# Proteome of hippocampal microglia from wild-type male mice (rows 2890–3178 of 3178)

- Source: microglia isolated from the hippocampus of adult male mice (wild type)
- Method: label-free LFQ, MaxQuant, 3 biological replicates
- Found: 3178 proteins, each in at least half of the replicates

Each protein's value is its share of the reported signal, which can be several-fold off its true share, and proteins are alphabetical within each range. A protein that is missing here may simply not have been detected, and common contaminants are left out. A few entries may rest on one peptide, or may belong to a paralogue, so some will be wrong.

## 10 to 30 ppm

| gene name | accession | description |
| --- | --- | --- |
| Abcc3 | B2RX12 | ATP-binding cassette sub-family C member 3 |
| Adck1 | Q9D0L4 | AarF domain-containing protein kinase 1 |
| Akap8 | Q9DBR0 | A-kinase anchor protein 8 |
| Arap3 | Q8R5G7 | Arf-GAP with Rho-GAP domain, ANK repeat and PH domain-containing protein 3 |
| Arb2a | Q3TNH5 | Cotranscriptional regulator ARB2A |
| Arhgef12 | Q8R4H2 | Rho guanine nucleotide exchange factor 12 |
| Arih1 | Q9Z1K5 | E3 ubiquitin-protein ligase ARIH1 |
| Atp6v0c | P63082 | V-type proton ATPase 16 kDa proteolipid subunit c |
| Atxn2l | Q7TQH0 | Ataxin-2-like protein |
| Bloc1s1 | O55102 | Biogenesis of lysosome-related organelles complex 1 subunit 1 |
| Bola2 | Q8BGS2 | BolA-like protein 2 |
| Cmpk2 | Q3U5Q7 | UMP-CMP kinase 2, mitochondrial |
| Cnn2 | Q08093 | Calponin-2 |
| Cnot3 | Q8K0V4 | CCR4-NOT transcription complex subunit 3 |
| Commd5 | Q8R395 | COMM domain-containing protein 5 |
| Coro2b | Q8BH44 | Coronin-2B |
| Csnk1a1 | Q8BK63 | Casein kinase I isoform alpha |
| Cwc27 | Q3TKY6 | Spliceosome-associated protein CWC27 homolog |
| Cx3cl1 | O35188 | Fractalkine |
| Cybc1 | Q3TYS2 | Cytochrome b-245 chaperone 1 |
| Dctn5 | Q9QZB9 | Dynactin subunit 5 |
| Dnajb6 | O54946 | DnaJ homolog subfamily B member 6 |
| Dnajc1 | Q61712 | DnaJ homolog subfamily C member 1 |
| Dpp8 | Q80YA7 | Dipeptidyl peptidase 8 |
| Elp1 | Q7TT37 | Elongator complex protein 1 |
| Erlin1 | Q91X78 | Erlin-1 |
| Extl2 | Q9ES89 | Exostosin-like 2 |
| Fads1 | Q920L1 | Acyl-CoA (8-3)-desaturase |
| Far1 | Q922J9 | Fatty acyl-CoA reductase 1 |
| Fxr2 | Q9WVR4 | RNA-binding protein FXR2 |
| Ggt1 | Q60928 | Glutathione hydrolase 1 proenzyme |
| Gpld1 | O70362 | Phosphatidylinositol-glycan-specific phospholipase D |
| Gtpbp4 | Q99ME9 | GTP-binding protein 4 |
| Gvin1 | Q80SU7 | Interferon-induced very large GTPase 1 |
| H2-K1 | P01901 | H-2 class I histocompatibility antigen, K-B alpha chain |
| Itgb8 | Q0VBD0 | Integrin beta-8 |
| Klc4 | Q9DBS5 | Kinesin light chain 4 |
| Kpna2 | P52293 | Importin subunit alpha-1 |
| Larp7 | Q05CL8 | La-related protein 7 |
| Lyplal1 | Q3UFF7 | Lysophospholipase-like protein 1 |
| Mad2l1 | Q9Z1B5 | Mitotic spindle assembly checkpoint protein MAD2A |
| Mcat | Q8R3F5 | Malonyl-CoA-acyl carrier protein transacylase, mitochondrial |
| Mcu | Q3UMR5 | Calcium uniporter protein, mitochondrial |
| Med22 | Q62276 | Mediator of RNA polymerase II transcription subunit 22 |
| Mtmr6 | Q8VE11 | Phosphatidylinositol-3,5-bisphosphate 3-phosphatase MTMR6 |
| Nudcd2 | Q9CQ48 | NudC domain-containing protein 2 |
| Nudcd3 | Q8R1N4 | NudC domain-containing protein 3 |
| Pdcd4 | Q61823 | Programmed cell death protein 4 |
| Pi4ka | E9Q3L2 | Phosphatidylinositol 4-kinase alpha |
| Pole3 | Q9JKP7 | DNA polymerase epsilon subunit 3 |
| Prmt5 | Q8CIG8 | Protein arginine N-methyltransferase 5 |
| Q5EBG8 | Q5EBG8 | Uncharacterized protein C1orf50 homolog |
| Qrsl1 | Q9CZN8 | Glutamyl-tRNA(Gln) amidotransferase subunit A, mitochondrial |
| Rab12 | P35283 | Ras-related protein Rab-12 |
| Rheb | Q921J2 | GTP-binding protein Rheb |
| Rpl34 | Q9D1R9 | Large ribosomal subunit protein eL34 |
| Rprd2 | Q6NXI6 | Regulation of nuclear pre-mRNA domain-containing protein 2 |
| Rtn1 | Q8K0T0 | Reticulon-1 |
| Safb2 | Q80YR5 | Scaffold attachment factor B2 |
| Sbf1 | Q6ZPE2 | Myotubularin-related protein 5 |
| Scfd2 | Q8BTY8 | Sec1 family domain-containing protein 2 |
| Sh3bgrl2 | Q8BG73 | SH3 domain-binding glutamic acid-rich-like protein 2 |
| Slc4a1ap | E9Q1Q0 | Solute carrier family 4 (anion exchanger), member 1, adaptor protein |
| Srpk2 | O54781 | SRSF protein kinase 2 |
| Taf6 | Q62311 | Transcription initiation factor TFIID subunit 6 |
| Tanc2 | A2A690 | Protein TANC2 |
| Tgfb1i1 | Q62219 | Transforming growth factor beta-1-induced transcript 1 protein |
| Them4 | Q3UUI3 | Acyl-coenzyme A thioesterase THEM4 |
| Tmed3 | Q78IS1 | Transmembrane emp24 domain-containing protein 3 |
| Toe1 | Q9D2E2 | Target of EGR1 protein 1 |
| Tp53bp1 | P70399 | TP53-binding protein 1 |
| Trappc5 | Q9CQA1 | Trafficking protein particle complex subunit 5 |
| Trim65 | Q8BFW4 | E3 ubiquitin-protein ligase TRIM65 |
| Ubl5 | Q9EPV8 | Ubiquitin-like protein 5 |
| Usf1 | Q61069 | Upstream stimulatory factor 1 |
| Vps33b | P59016 | Vacuolar protein sorting-associated protein 33B |
| Wdr37 | Q8CBE3 | WD repeat-containing protein 37 |
| Yme1l1 | O88967 | ATP-dependent zinc metalloprotease YME1L1 |

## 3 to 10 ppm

| gene | protein id | protein name |
| --- | --- | --- |
| 5730455P16Rik | Q9CYI0 | Protein Njmu-R1 |
| Abcg2 | Q7TMS5 | Broad substrate specificity ATP-binding cassette transporter ABCG2 |
| Acnat1 | A2AKK5 | Acyl-coenzyme A amino acid N-acyltransferase 1 |
| Afg1l | Q3V384 | AFG1-like ATPase |
| Aktip | Q64362 | AKT-interacting protein |
| Aldh3b1 | Q80VQ0 | Aldehyde dehydrogenase family 3 member B1 |
| Alg5 | Q9DB25 | Dolichyl-phosphate beta-glucosyltransferase |
| Ankle2 | Q6P1H6 | Ankyrin repeat and LEM domain-containing protein 2 |
| Ankrd17 | Q99NH0 | Ankyrin repeat domain-containing protein 17 |
| Arhgap30 | Q640N3 | Rho GTPase-activating protein 30 |
| Atl2 | Q6PA06 | Atlastin-2 |
| Atp6ap2 | Q9CYN9 | Renin receptor |
| Bckdk | O55028 | Branched-chain alpha-ketoacid dehydrogenase kinase |
| C2cd2l | Q80X80 | Phospholipid transfer protein C2CD2L |
| Camp | P51437 | Cathelicidin antimicrobial peptide |
| Casp7 | P97864 | Caspase-7 |
| Ccdc51 | Q3URS9 | Mitochondrial potassium channel |
| Cd34 | Q64314 | Hematopoietic progenitor cell antigen CD34 |
| Cd82 | P40237 | CD82 antigen |
| Cep250 | Q60952 | Centrosome-associated protein CEP250 |
| Chmp1a | Q921W0 | Charged multivesicular body protein 1a |
| Cln5 | Q3UMW8 | Bis(monoacylglycero)phosphate synthase CLN5 |
| Cox17 | P56394 | Cytochrome c oxidase copper chaperone |
| Cp | Q61147 | Ceruloplasmin |
| Cpd | O89001 | Carboxypeptidase D |
| Cpeb3/Cpeb2 | Q7TN99 | Cytoplasmic polyadenylation element-binding protein 3 |
| Creb1/Crem | Q01147 | Cyclic AMP-responsive element-binding protein 1 |
| Ctc1 | Q5SUQ9 | CST complex subunit CTC1 |
| Cttnbp2nl | Q99LJ0 | CTTNBP2 N-terminal-like protein |
| Cwc22 | Q8C5N3 | Pre-mRNA-splicing factor CWC22 homolog |
| Cyhr1 | Q9QXA1 | Cysteine and histidine-rich protein 1 |
| Cyp2d22 | Q9JKY7 | Cytochrome P450 |
| Dcaf8 | Q8N7N5 | DDB1- and CUL4-associated factor 8 |
| Ddx50 | Q99MJ9 | ATP-dependent RNA helicase DDX50 |
| Dhx38 | Q80X98 | Pre-mRNA-splicing factor ATP-dependent RNA helicase PRP16 |
| Dido1 | Q8C9B9 | Death-inducer obliterator 1 |
| Dmxl2 | Q8BPN8 | DmX-like protein 2 |
| Dnajb12 | Q9QYI4 | DnaJ homolog subfamily B member 12 |
| Dnmt1 | P13864 | DNA (cytosine-5)-methyltransferase 1 |
| Dpf2 | Q61103 | Zinc finger protein ubi-d4 |
| Dyrk1a | Q61214 | Dual specificity tyrosine-phosphorylation-regulated kinase 1A |
| Efl1 | Q8C0D5 | Elongation factor-like GTPase 1 |
| Efr3a | Q8BG67 | Protein EFR3 homolog A |
| Eloa | Q8CB77 | Elongin-A |
| Enpep | P16406 | Glutamyl aminopeptidase |
| Fads2 | Q9Z0R9 | Acyl-CoA 6-desaturase |
| Fam234a | Q8C0Z1 | Protein FAM234A |
| Fcgr2 | P08101 | Low affinity immunoglobulin gamma Fc region receptor II |
| Fchsd2 | Q3USJ8 | F-BAR and double SH3 domains protein 2 |
| Fes | P16879 | Tyrosine-protein kinase Fes/Fps |
| Fhod1 | Q6P9Q4 | FH1/FH2 domain-containing protein 1 |
| Flii | Q9JJ28 | Protein flightless-1 homolog |
| Fn3k | Q9ER35 | Fructosamine-3-kinase |
| Foxk1 | P42128 | Forkhead box protein K1 |
| Gabarapl2 | P60521 | Gamma-aminobutyric acid receptor-associated protein-like 2 |
| Gal3st4 | E9Q7N6 | Galactose-3-O-sulfotransferase 4 |
| Gatb | Q99JT1 | Glutamyl-tRNA(Gln) amidotransferase subunit B, mitochondrial |
| Gca | Q8VC88 | Grancalcin |
| Gldc | Q91W43 | Glycine dehydrogenase (decarboxylating), mitochondrial |
| Glmp | Q9JHJ3 | Glycosylated lysosomal membrane protein |
| Gm21992 | F7BGR7 | RNA-binding protein 14 |
| Gm5431 | A6PWD6 | Predicted gene 5431 |
| Gng12 | Q9DAS9 | Guanine nucleotide-binding protein G(I)/G(S)/G(O) subunit gamma-12 |
| Gsk3b | Q9WV60 | Glycogen synthase kinase-3 beta |
| Gtf2f1 | Q3THK3 | General transcription factor IIF subunit 1 |
| Gtf3c2 | Q8BL74 | General transcription factor 3C polypeptide 2 |
| Gtf3c3 | Q3TMP1 | General transcription factor IIIC, polypeptide 3 |
| Guk1 | Q64520 | Guanylate kinase |
| Hapln1 | Q9QUP5 | Hyaluronan and proteoglycan link protein 1 |
| Hltf | Q6PCN7 | Helicase-like transcription factor |
| Hmgn2 | P09602 | Non-histone chromosomal protein HMG-17 |
| Hmgn5 | Q9JL35 | High mobility group nucleosome-binding domain-containing protein 5 |
| Hscb | Q8K3A0 | Iron-sulfur cluster co-chaperone protein HscB |
| Ifit3 | Q64345 | Interferon-induced protein with tetratricopeptide repeats 3 |
| Irf2bp2 | E9Q1P8 | Interferon regulatory factor 2-binding protein 2 |
| Itga7 | Q61738 | Integrin alpha-7 |
| Kank2 | Q8BX02 | KN motif and ankyrin repeat domain-containing protein 2 |
| Kdm2a | P59997 | Lysine-specific demethylase 2A |
| Ldb1 | P70662 | LIM domain-binding protein 1 |
| Letmd1 | Q924L1 | LETM1 domain-containing protein 1 |
| Lnpk | Q7TQ95 | Endoplasmic reticulum junction formation protein lunapark |
| Lratd2 | D3YXJ5 | LRAT domain containing 1 |
| Lrch1 | P62046 | Leucine-rich repeat and calponin homology domain-containing protein 1 |
| Lsp1 | P19973 | Lymphocyte-specific protein 1 |
| Magt1 | Q9CQY5 | Dolichyl-diphosphooligosaccharide--protein glycosyltransferase subunit MAGT1 |
| Map7d1 | A2AJI0 | MAP7 domain-containing protein 1 |
| Marcksl1 | P28667 | MARCKS-related protein |
| Mre11 | Q61216 | Double-strand break repair protein MRE11 |
| Mrpl49 | Q9CQ40 | Large ribosomal subunit protein mL49 |
| Mrps17 | Q9CQE3 | Small ribosomal subunit protein uS17m |
| Mrps22 | Q9CXW2 | Small ribosomal subunit protein mS22 |
| Mt3 | P28184 | Metallothionein-3 |
| Mtm1 | Q9Z2C5 | Myotubularin |
| Nbas | E9Q411 | Neuroblastoma amplified sequence |
| Ncdn | Q9Z0E0 | Neurochondrin |
| Ndufaf2 | Q59J78 | NADH dehydrogenase [ubiquinone] 1 alpha subcomplex assembly factor 2 |
| Nelfcd | Q922L6 | Negative elongation factor D |
| Nes | Q6P5H2 | Nestin |
| Nfxl1 | E9Q8I7 | Nuclear transcription factor, X-box binding-like 1 |
| Nln | Q91YP2 | Neurolysin, mitochondrial |
| Nptx1 | Q62443 | Neuronal pentraxin-1 |
| Nptxr | Q99J85 | Neuronal pentraxin receptor |
| Nrip2 | Q9JHR9 | Nuclear receptor-interacting protein 2 |
| Nt5dc1 | Q8C5P5 | 5'-nucleotidase domain-containing protein 1 |
| Nucks1 | Q80XU3 | Nuclear ubiquitous casein and cyclin-dependent kinase substrate 1 |
| Nup50 | Q9JIH2 | Nuclear pore complex protein Nup50 |
| Nxn | P97346 | Nucleoredoxin |
| P2ry13 | Q9D8I2 | P2Y purinoceptor 13 |
| Pak1ip1 | Q9DCE5 | p21-activated protein kinase-interacting protein 1 |
| Palm | Q9Z0P4 | Paralemmin-1 |
| Palmd | Q9JHU2 | Palmdelphin |
| Pam16 | Q9CQV1 | Mitochondrial import inner membrane translocase subunit TIM16 |
| Paxbp1 | P58501 | PAX3- and PAX7-binding protein 1 |
| Pcnp | Q6P8I4 | PEST proteolytic signal-containing nuclear protein |
| Pcnt | P48725 | Pericentrin |
| Pdap1 | Q3UHX2 | 28 kDa heat- and acid-stable phosphoprotein |
| Phkb | Q7TSH2 | Phosphorylase b kinase regulatory subunit beta |
| Pi4k2a | Q2TBE6 | Phosphatidylinositol 4-kinase type 2-alpha |
| Pitpnm1 | O35954 | Membrane-associated phosphatidylinositol transfer protein 1 |
| Plekhf2 | Q91WB4 | Pleckstrin homology domain-containing family F member 2 |
| Pml | Q60953 | Protein PML |
| Pnpla6 | Q3TRM4 | Patatin-like phospholipase domain-containing protein 6 |
| Pomgnt1 | Q91X88 | Protein O-linked-mannose beta-1,2-N-acetylglucosaminyltransferase 1 |
| Ppp2r5e | Q61151 | Serine/threonine-protein phosphatase 2A 56 kDa regulatory subunit epsilon isoform |
| Preb | Q9WUQ2 | Guanine nucleotide-exchange factor SEC12 |
| Prrc2a | Q7TSC1 | Protein PRRC2A |
| Prrc2c | Q3TLH4 | Protein PRRC2C |
| Pum2 | Q80U58 | Pumilio homolog 2 |
| Pus10 | Q9D3U0 | tRNA pseudouridine synthase Pus10 |
| Q8VE95 | Q8VE95 | UPF0598 protein C8orf82 homolog |
| Ralb | Q9JIW9 | Ras-related protein Ral-B |
| Rap2c | Q8BU31 | Ras-related protein Rap-2c |
| Rasip1 | Q3U0S6 | Ras-interacting protein 1 |
| Rcsd1 | Q3UZA1 | CapZ-interacting protein |
| Rel | P15307 | Proto-oncogene c-Rel |
| Rhot1 | Q8BG51 | Mitochondrial Rho GTPase 1 |
| Rnf14 | Q9JI90 | E3 ubiquitin-protein ligase RNF14 |
| Rnf2 | Q9CQJ4 | E3 ubiquitin-protein ligase RING2 |
| Rnf40 | Q3U319 | E3 ubiquitin-protein ligase BRE1B |
| Rpp30 | O88796 | Ribonuclease P protein subunit p30 |
| Rps28 | P62858 | Small ribosomal subunit protein eS28 |
| Rras2 | P62071 | Ras-related protein R-Ras2 |
| Sap30l | Q5SQF8 | Histone deacetylase complex subunit SAP30L |
| Saraf | Q8R3Q0 | Store-operated calcium entry-associated regulatory factor |
| Sbspon | Q3UPR9 | Somatomedin-B and thrombospondin type-1 domain-containing protein |
| Scaf4/Scaf8 | Q7TSH6 | SR-related and CTD-associated factor 4 |
| Sec11a | Q9R0P6 | Signal peptidase complex catalytic subunit SEC11A |
| Sec24d | Q6NXL1 | SEC24 homolog D, COPII coat complex component |
| Sec62 | Q8BU14 | Translocation protein SEC62 |
| Setd7 | Q8VHL1 | Histone-lysine N-methyltransferase SETD7 |
| Sipa1 | P46062 | Signal-induced proliferation-associated protein 1 |
| Sirpa | P97797 | Tyrosine-protein phosphatase non-receptor type substrate 1 |
| Skic2 | Q6NZR5 | Superkiller complex protein 2 |
| Slc12a7 | Q9WVL3 | Solute carrier family 12 member 7 |
| Slc16a1 | P53986 | Monocarboxylate transporter 1 |
| Slc16a2 | O70324 | Monocarboxylate transporter 8 |
| Slc27a4 | Q91VE0 | Long-chain fatty acid transport protein 4 |
| Slc44a1 | Q6X893 | Choline transporter-like protein 1 |
| Slk | O54988 | STE20-like serine/threonine-protein kinase |
| Sltm | Q8CH25 | SAFB-like transcription modulator |
| Snap25 | P60879 | Synaptosomal-associated protein 25 |
| Snap29 | Q9ERB0 | Synaptosomal-associated protein 29 |
| Sowahc | Q8C0J6 | Ankyrin repeat domain-containing protein SOWAHC |
| Sparcl1 | P70663 | SPARC-like protein 1 |
| Spata13 | Q5DU57 | Spermatogenesis-associated protein 13 |
| Spi1 | P17433 | Transcription factor PU.1 |
| Spock2 | Q9ER58 | Testican-2 |
| Steap2 | Q8BWB6 | Metalloreductase STEAP2 |
| Stk3 | Q9JI10 | Serine/threonine-protein kinase 3 |
| Stub1 | Q9WUD1 | E3 ubiquitin-protein ligase CHIP |
| Stx1b | P61264 | Syntaxin-1B |
| Synm | Q70IV5 | Synemin |
| Tap2 | P36371 | Antigen peptide transporter 2 |
| Tbcd | Q8BYA0 | Tubulin-specific chaperone D |
| Tbl1xr1 | Q8BHJ5 | F-box-like/WD repeat-containing protein TBL1XR1 |
| Tbpl1 | P62340 | TATA box-binding protein-like 1 |
| Tes | P47226 | Testin |
| Tfrc | Q62351 | Transferrin receptor protein 1 |
| Tgfbr1 | Q64729 | TGF-beta receptor type-1 |
| Tlr9 | Q9EQU3 | Toll-like receptor 9 |
| Tmem106b | Q80X71 | Transmembrane protein 106B |
| Tmppe | D3Z286 | Transmembrane protein with metallophosphoesterase domain |
| Trappc9 | Q3U0M1 | Trafficking protein particle complex subunit 9 |
| Triap1 | Q9D8Z2 | TP53-regulated inhibitor of apoptosis 1 |
| Trim2 | Q9ESN6 | Tripartite motif-containing protein 2 |
| Trim56 | Q80VI1 | E3 ubiquitin-protein ligase TRIM56 |
| Trip10 | Q8CJ53 | Cdc42-interacting protein 4 |
| Trmt6 | Q8CE96 | tRNA (adenine(58)-N(1))-methyltransferase non-catalytic subunit TRM6 |
| Tsr2 | Q8C8T8 | Pre-rRNA-processing protein TSR2 homolog |
| Tubg1/Tubg2 | P83887 | Tubulin gamma-1 chain |
| Txlna | Q6PAM1 | Alpha-taxilin |
| Ubp1 | Q811S7 | Upstream-binding protein 1 |
| Uchl1 | Q9R0P9 | Ubiquitin carboxyl-terminal hydrolase isozyme L1 |
| Unc93b1 | Q8VCW4 | Protein unc-93 homolog B1 |
| Utp3 | Q9JI13 | Something about silencing protein 10 |
| Vps50 | Q8CI71 | Syndetin |
| Vps51 | Q3UVL4 | Vacuolar protein sorting-associated protein 51 homolog |
| Vps8 | Q0P5W1 | Vacuolar protein sorting-associated protein 8 homolog |
| Wars2 | Q9CYK1 | Tryptophan--tRNA ligase, mitochondrial |
| Wdr43 | Q6ZQL4 | WD repeat-containing protein 43 |
| Wdr77 | Q99J09 | Methylosome protein WDR77 |
| Xpo5 | Q924C1 | Exportin-5 |
| Xylb | Q3TNA1 | Xylulose kinase |
| Ylpm1 | Q9R0I7 | YLP motif-containing protein 1 |
| Ythdf3 | Q8BYK6 | YTH domain-containing family protein 3 |
| Zc3hav1 | Q3UPF5 | Zinc finger CCCH-type antiviral protein 1 |
| Zfpl1 | Q9DB43 | Zinc finger protein-like 1 |
| Znf691 | Q3TDE8 | Zinc finger protein 691 |

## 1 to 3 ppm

| gene name | accession | protein name |
| --- | --- | --- |
| Dtna | Q9D2N4 | Dystrobrevin alpha |
| Riox2 | Q8CD15 | Ribosomal oxygenase 2 |
| Tgoln1/Tgoln2 | Q62313 | Trans-Golgi network integral membrane protein 1 |